**Metabolites identified in sham-operated mouse kidney, 21 days after surgery**

Male C57BL/6 mice underwent sham surgery as controls for a model of unilateral kidney ischemia-reperfusion, in which the renal pedicle is clamped for 45 minutes to trigger acute injury that progresses toward chronic kidney disease. Kidneys were collected 21 days later, extracted in cold methanol and profiled by untargeted LC-MS/MS in positive and negative ion modes. Compounds were named by matching fragment spectra to libraries, so the list covers only a subset of the kidney metabolome.

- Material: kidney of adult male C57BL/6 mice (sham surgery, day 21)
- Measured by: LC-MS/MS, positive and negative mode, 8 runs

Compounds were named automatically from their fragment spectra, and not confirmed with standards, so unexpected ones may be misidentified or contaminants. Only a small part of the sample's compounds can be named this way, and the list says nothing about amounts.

name	runs_seen_in
FMN	8/8
Tyrosine	8/8
Argininosuccinic acid	7/8
Histidine	7/8
N-Acetylphenylalanine	7/8
N6-Succinyladenosine	7/8
S-Adenosylhomocysteine	7/8
Cystine	6/8
Taurine	6/8
5'-Methylthioadenosine	4/8
Anserine	4/8
Benzoylcarnitine	4/8
Ergothioneine	4/8
Fructosyl-lysine	4/8
gamma-Glutamylglutamic acid	4/8
Glutamic acid	4/8
Lumichrome	4/8
Methionine	4/8
N-Lactoyl-tyrosine	4/8
N6-Threonylcarbamoyladenosine	4/8
Pantothenic acid	4/8
Phenylalanine	4/8
Tryptophan	4/8
Uric acid	4/8
Adenosine	3/8
Allantoin	3/8
Choline	3/8
Citrulline	3/8
Glu-Tyr	3/8
Glutamine	3/8
N6,N6,N6-Trimethyllysine	3/8
Nicotinamide	3/8
Phenylacetylglycine	3/8
Phosphocholine	3/8
5-Hydroxylysine	2/8
Arginine	2/8
CDP-choline	2/8
Citric acid	2/8
Malic acid	2/8
N-Formylkynurenine	2/8
N-Glycolylneuraminic acid	2/8
Pseudouridine	2/8

Both uric acid and allantoin were identified, as expected in a rodent whose uricase converts urate to allantoin. Argininosuccinic acid and citrulline fit the kidney's role in making arginine from citrulline supplied by the gut. Ergothioneine, a diet-derived antioxidant taken up by a dedicated transporter, and the osmolyte-related taurine were also found.